CTHT_0003750 (26S protease subunit RPT4 (26S protease subunit SUG2)-like protein) in Chaetomium thermophilum

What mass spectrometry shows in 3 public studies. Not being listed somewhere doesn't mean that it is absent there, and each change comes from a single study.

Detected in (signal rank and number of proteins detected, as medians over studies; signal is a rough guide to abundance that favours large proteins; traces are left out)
  cultured cells  rank 170 of 5000 (1 study)
  mycelium  rank 330 of 3700 (1 study)

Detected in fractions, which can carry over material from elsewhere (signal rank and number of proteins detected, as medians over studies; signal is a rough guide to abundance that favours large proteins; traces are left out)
  cultured cells, high-molecular-weight SEC fractions  rank 150 of 3000 (1 study)